**ENSRNOG00000062500 Peroxiredoxin C-terminal domain-containing protein in Rattus norvegicus**

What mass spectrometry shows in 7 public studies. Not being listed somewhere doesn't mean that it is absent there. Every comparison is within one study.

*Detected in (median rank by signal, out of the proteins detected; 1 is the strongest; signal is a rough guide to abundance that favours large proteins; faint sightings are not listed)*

- bone marrow mesenchymal stromal cells | no. 100 of 7300 (1 study)
- spinal cord | no. 130 of 6700 (2 studies, 110 to 140)
- frontal cortex | no. 130 of 4800 (1 study)
- blood | no. 280 of 1400 (1 study)
- R28 cells | no. 1100 of 4200 (1 study)
- NR8383 cells | no. 2000 of 6000 (1 study)